NCU04100 (Vacuolar sorting protein 1) in Neurospora crassa

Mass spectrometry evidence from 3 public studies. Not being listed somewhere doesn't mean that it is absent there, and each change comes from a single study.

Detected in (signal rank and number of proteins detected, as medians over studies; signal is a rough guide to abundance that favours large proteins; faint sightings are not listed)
conidia  #340 of 3600 (1 study)
mycelium  #340 of 3600 (1 study)
cultured cells  #340 of 3200 (2 studies, 220 to 460)